## Sus scrofa PML nuclear body scaffold (PML)

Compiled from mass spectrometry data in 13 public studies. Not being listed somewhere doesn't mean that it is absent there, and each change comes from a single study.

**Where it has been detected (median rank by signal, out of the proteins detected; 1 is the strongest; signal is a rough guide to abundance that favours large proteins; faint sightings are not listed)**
* peripheral blood mononuclear cells [rank 280 of 2800 (1 study)]
* endometrium [rank 710 of 5100 (1 study)]
* granulosa cells [rank 820 of 4300 (1 study)]
* lung lower lobe [rank 1100 of 3200 (1 study)]
* cecum [rank 1200 of 3500 (1 study)]
* pancreas [rank 1600 of 6500 (2 studies, 720 to 2500)]
* lung [rank 1500 of 4600 (1 study)]
* proximal colon [rank 1400 of 3500 (1 study)]
* lung upper lobe [rank 1300 of 2900 (1 study)]
* duodenum [rank 1400 of 3500 (1 study)]
* pancreatic ductal organoids [rank 2600 of 8300 (1 study)]
* right atrium [rank 2200 of 5200 (1 study)]
* right ventricle [rank 2200 of 5000 (1 study)]
* lung [rank 2500 of 6100 (1 study)]
* left ventricle [rank 2200 of 5000 (1 study)]
* liver [rank 2500 of 5600 (1 study)]
* left atrium [rank 2500 of 5200 (1 study)]
* ileum [rank 2100 of 3300 (1 study)]
* anterior pituitary cells [rank 3500 of 6400 (1 study)]